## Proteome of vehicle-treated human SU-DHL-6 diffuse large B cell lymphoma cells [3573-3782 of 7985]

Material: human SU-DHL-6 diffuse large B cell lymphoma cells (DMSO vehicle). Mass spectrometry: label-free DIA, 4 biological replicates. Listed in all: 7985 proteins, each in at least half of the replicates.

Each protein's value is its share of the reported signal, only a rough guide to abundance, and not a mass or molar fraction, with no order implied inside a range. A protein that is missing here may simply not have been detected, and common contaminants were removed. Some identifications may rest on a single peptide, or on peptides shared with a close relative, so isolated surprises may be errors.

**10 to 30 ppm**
Activator of basal transcription 1 (ABT1); Acyl-coenzyme A thioesterase 1 (ACOT1); Long-chain-fatty-acid--CoA ligase 1 (ACSL1); Acetyl-coenzyme A synthetase, cytoplasmic (ACSS2); 2-aminoethanethiol dioxygenase (ADO); Aftiphilin (AFTPH); Glycogen debranching enzyme (AGL); A-kinase anchor protein 1, mitochondrial (AKAP1); Polyunsaturated fatty acid 5-lipoxygenase (ALOX5); Ankyrin repeat and LEM domain-containing protein 2 (ANKLE2); Ankyrin repeat domain-containing protein 13A (ANKRD13A); Anillin (ANLN); AP-4 complex subunit epsilon-1 (AP4E1); DNA dC->dU-editing enzyme APOBEC-3D (APOBEC3D); MICOS complex subunit MIC27 (APOOL); Rho GTPase-activating protein 35 (ARHGAP35); ADP-ribosylation factor-like protein 8A (ARL8A); Armadillo repeat-containing protein 6 (ARMC6).
Armadillo repeat-containing X-linked protein 3 (ARMCX3); Activating signal cointegrator 1 complex subunit 2 (ASCC2); Cyclic AMP-dependent transcription factor ATF-7 (ATF7); Ubiquitin-like modifier-activating enzyme ATG7 (ATG7); Sarcoplasmic/endoplasmic reticulum calcium ATPase 1 (ATP2A1); Phospholipid-transporting ATPase IA (ATP8A1); Galactosylgalactosylxylosylprotein 3-beta-glucuronosyltransferase 3 (B3GAT3); Bromo adjacent homology domain-containing 1 protein (BAHD1); Caspase recruitment domain-containing protein 8 (CARD8); Caspase-4 (CASP4); G1/S-specific cyclin-D3 (CCND3); CD180 antigen (CD180); CD82 antigen (CD82); Cell division cycle-associated 7-like protein (CDCA7L); Mitochondrial tRNA methylthiotransferase CDK5RAP1 (CDK5RAP1); Chromodomain Y-like protein (CDYL); Centromere protein V (CENPV); Centrosomal protein of 55 kDa (CEP55).
Centrosomal protein of 76 kDa (CEP76); Craniofacial development protein 1 (CFDP1); Charged multivesicular body protein 7 (CHMP7); Death domain-containing protein CRADD (CRADD); Cyclic AMP-responsive element-binding protein 1 (CREB1); CUE domain-containing protein 2 (CUEDC2); Uncharacterized protein CXorf38 (CXorf38); Dephospho-CoA kinase domain-containing protein (DCAKD); Dynactin subunit 4 (DCTN4); Diacylglycerol kinase zeta (DGKZ); Probable ATP-dependent RNA helicase DHX37 (DHX37); Egl nine homolog 1 (EGLN1); Histone-lysine N-methyltransferase EHMT1 (EHMT1); Histone-lysine N-methyltransferase EHMT2 (EHMT2); Eukaryotic translation initiation factor 4E transporter (EIF4ENIF1); EARP and GARP complex-interacting protein 1 (EIPR1); Ephrin type-B receptor 4 (EPHB4); Extended synaptotagmin-2 (ESYT2).
Exocyst complex component 1 (EXOC1); Exocyst complex component 4 (EXOC4); Exocyst complex component 7 (EXOC7); Protein FAM193A (FAM193A); F-BAR domain only protein 1 (FCHO1); Tyrosine-protein kinase Fer (FER); Acidic fibroblast growth factor intracellular-binding protein (FIBP); Polyphosphoinositide phosphatase (FIG4); Protein farnesyltransferase/geranylgeranyltransferase type-1 subunit alpha (FNTA); Folylpolyglutamate synthase, mitochondrial (FPGS); FUN14 domain-containing protein 2 (FUNDC2); GRIP and coiled-coil domain-containing protein 2 (GCC2); Glutamine synthetase (GLUL); G patch domain-containing protein 1 (GPATCH1); Gasdermin-D (GSDMD); Glycogen synthase kinase-3 alpha (GSK3A); Transcription initiation factor IIE subunit beta (GTF2E2); HAUS augmin-like complex subunit 1 (HAUS1).
E3 ubiquitin-protein ligase HECTD1 (HECTD1); Probable E3 ubiquitin-protein ligase HECTD4 (HECTD4); Hypoxia-inducible factor 1-alpha inhibitor (HIF1AN); Hexokinase-1 (HK1); Putative HLA class I histocompatibility antigen, alpha chain H (HLA-H); Hyaluronan mediated motility receptor (HMMR); Heat shock-related 70 kDa protein 2 (HSPA2); Intercellular adhesion molecule 5 (ICAM5); Interferon-induced protein with tetratricopeptide repeats 3 (IFIT3); Cytokine receptor common subunit gamma (IL2RG); Insulin receptor (INSR); Integrator complex subunit 11 (INTS11); Interferon regulatory factor 2 (IRF2); Interferon regulatory factor 2-binding protein 1 (IRF2BP1); Iron-sulfur cluster assembly enzyme ISCU (ISCU); Protein JTB (JTB); Potassium voltage-gated channel subfamily KQT member 5 (KCNQ5); ER lumen protein-retaining receptor 1 (KDELR1).
3-ketodihydrosphingosine reductase (KDSR); Kinase D-interacting substrate of 220 kDa (KIDINS220); Kinesin-like protein KIF20B (KIF20B); Importin subunit alpha-7 (KPNA6); Lysosomal-associated transmembrane protein 4A (LAPTM4A); Lipase maturation factor 2 (LMF2); Leucine-rich repeat flightless-interacting protein 2 (LRRFIP2); LYR motif-containing protein 4 (LYRM4); Mitochondrial assembly of ribosomal large subunit protein 1 (MALSU1); Microtubule-associated protein 1A (MAP1A); Mitogen-activated protein kinase kinase kinase kinase 1 (MAP4K1); E3 ubiquitin-protein ligase MARCHF5 (MARCHF5); Mitochondrial antiviral-signaling protein (MAVS); Multiple C2 and transmembrane domain-containing protein 1 (MCTP1); Chromatin modification-related protein MEAF6 (MEAF6); Mediator of RNA polymerase II transcription subunit 4 (MED4); Mediator of RNA polymerase II transcription subunit 6 (MED6); tRNA (guanine-N(7)-)-methyltransferase (METTL1).
Alpha-1,6-mannosyl-glycoprotein 2-beta-N-acetylglucosaminyltransferase (MGAT2); Methylated-DNA--protein-cysteine methyltransferase (MGMT); Myeloid leukemia factor 2 (MLF2); Protein AF1q (MLLT11); ER membrane protein complex subunit 5 (MMGT1); Mitochondrial pyruvate carrier 1 (MPC1); rRNA methyltransferase 2, mitochondrial (MRM2); Large ribosomal subunit protein uL16m (MRPL16); Large ribosomal subunit protein mL53 (MRPL53); Ribosome-recycling factor, mitochondrial (MRRF); NADH-ubiquinone oxidoreductase chain 4 (MT-ND4); Transcription termination factor 3, mitochondrial (MTERF3); Phosphatidylinositol-3,5-bisphosphate 3-phosphatase MTMR4 (MTMR4); N-alpha-acetyltransferase 30 (NAA30); Nucleoporin NDC1 (NDC1); NADH dehydrogenase [ubiquinone] 1 beta subcomplex subunit 9 (NDUFB9); NHL repeat-containing protein 2 (NHLRC2); Nitric oxide-associated protein 1 (NOA1).
Polynucleotide 5'-hydroxyl-kinase NOL9 (NOL9); NOP protein chaperone 1 (NOPCHAP1); Opioid growth factor receptor (OGFR); Protein OS-9 (OS9); Protein PAXX (PAXX); Pre-B-cell leukemia transcription factor-interacting protein 1 (PBXIP1); Choline-phosphate cytidylyltransferase A (PCYT1A); Myomegalin (PDE4DIP); Pyruvate dehydrogenase protein X component, mitochondrial (PDHX); Protein pelota homolog (PELO); Phosphatidylinositol 4,5-bisphosphate 3-kinase catalytic subunit beta isoform (PIK3CB); Phosphatidylinositol 5-phosphate 4-kinase type-2 beta (PIP4K2B); E3 ubiquitin-protein ligase Praja-2 (PJA2); Plastin-1 (PLS1); Pogo transposable element with KRAB domain (POGK); DNA-directed RNA polymerase II subunit RPB9 (POLR2I); DNA-directed RNA polymerase III subunit RPC5 (POLR3E); RING-type E3 ubiquitin-protein ligase PPIL2 (PPIL2).
PR domain zinc finger protein 10 (PRDM10); Tyrosine-protein phosphatase non-receptor type 7 (PTPN7); KH domain-containing RNA-binding protein QKI (QKI); Glutaminyl-peptide cyclotransferase-like protein (QPCTL); Cell cycle checkpoint protein RAD1 (RAD1); Probable RNA-binding protein 19 (RBM19); RNA-binding protein 5 (RBM5); E3 ubiquitin-protein ligase RBX1 (RBX1); RecQ-mediated genome instability protein 2 (RMI2); E3 ubiquitin-protein ligase RNF25 (RNF25); Ribulose-phosphate 3-epimerase (RPE); Lysine-specific demethylase RSBN1L (RSBN1L); Deoxynucleoside triphosphate triphosphohydrolase SAMHD1 (SAMHD1); Stearoyl-CoA desaturase (SCD); O-phosphoseryl-tRNA(Sec) selenium transferase (SEPSECS); Splicing factor, suppressor of white-apricot homolog (SFSWAP); Large neutral amino acids transporter small subunit 3 (SLC43A1); Anion exchange protein 2 (SLC4A2).
Ribosome biogenesis protein SLX9 homolog (SLX9); SWI/SNF-related matrix-associated actin-dependent regulator of chromatin subfamily A containing DEAD/H box 1 (SMARCAD1); Telomerase-binding protein EST1A (SMG6); Sp110 nuclear body protein (SP110); SPRY domain-containing protein 7 (SPRYD7); Serine palmitoyltransferase 2 (SPTLC2); SLIT-ROBO Rho GTPase-activating protein 2 (SRGAP2); StAR-related lipid transfer protein 7, mitochondrial (STARD7); Syntaxin-8 (STX8); Syntaxin-binding protein 1 (STXBP1); Sin3 histone deacetylase corepressor complex component SDS3 (SUDS3); Surfeit locus protein 6 (SURF6); Transforming acidic coiled-coil-containing protein 2 (TACC2); Transcription initiation factor TFIID subunit 7 (TAF7); Transmembrane anterior posterior transformation protein 1 homolog (TAPT1); Deoxyribonuclease TATDN1 (TATDN1); Tubulin-specific chaperone C (TBCC); Protein timeless homolog (TIMELESS).
Complex I assembly factor TIMMDC1, mitochondrial (TIMMDC1); Transmembrane protein 11, mitochondrial (TMEM11); Transmembrane protein 126A (TMEM126A); 182 kDa tankyrase-1-binding protein (TNKS1BP1); Tonsoku-like protein (TONSL); Torsin-3A (TOR3A); TP53-binding protein 1 (TP53BP1); Tumor protein p63-regulated gene 1-like protein (TPRG1L); Trafficking protein particle complex subunit 5 (TRAPPC5); Trafficking protein particle complex subunit 8 (TRAPPC8); E3 ubiquitin-protein ligase TRIM38 (TRIM38); tRNA (guanine(27)-N(2))-dimethyltransferase (TRMT1L); tRNA selenocysteine 1-associated protein 1 (TRNAU1AP); Tumor susceptibility gene 101 protein (TSG101); TELO2-interacting protein 2 (TTI2); Twinfilin-1 (TWF1); Ubiquitin-conjugating enzyme E2 Q1 (UBE2Q1); Regulator of nonsense transcripts 3B (UPF3B).
Ubiquitin carboxyl-terminal hydrolase 36 (USP36); Probable U3 small nucleolar RNA-associated protein 11 (UTP11); Protein virilizer homolog (VIRMA); Vacuolar protein sorting-associated protein 33B (VPS33B); Putative WAS protein family homolog 3 (WASH3P/WASH2P); WAS protein family homolog 6 (WASH6P); WD repeat-containing protein 44 (WDR44); Exportin-6 (XPO6); 5'-3' exoribonuclease 1 (XRN1); Zinc finger CCCH domain-containing protein 8 (ZC3H8); Zinc finger protein 579 (ZNF579); Zinc finger protein 800 (ZNF800).